## tsaD (tRNA N6-adenosine threonylcarbamoyltransferase), Bacteroides thetaiotaomicron

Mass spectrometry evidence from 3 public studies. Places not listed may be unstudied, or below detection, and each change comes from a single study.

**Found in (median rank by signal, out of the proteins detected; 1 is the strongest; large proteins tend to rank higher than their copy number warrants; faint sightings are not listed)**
* cultured cells (Bacteroides thetaiotaomicron with Agathobacter rectalis)  rank 800 of 2000 (1 study)
* cultured cells  rank 940 of 2100 (2 studies, 820 to 1100)

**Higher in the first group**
* egg-white protein vs glucose as sole carbon source [Bacteroides thetaiotaomicron VPI-5482 cultures in minimal medium]: 3x (n=3)
* mucin vs glucose as sole carbon source [Bacteroides thetaiotaomicron VPI-5482 cultures in minimal medium]: 2.1x (n=3)
* soy protein vs glucose as sole carbon source [Bacteroides thetaiotaomicron VPI-5482 cultures in minimal medium]: 3.3x (n=3)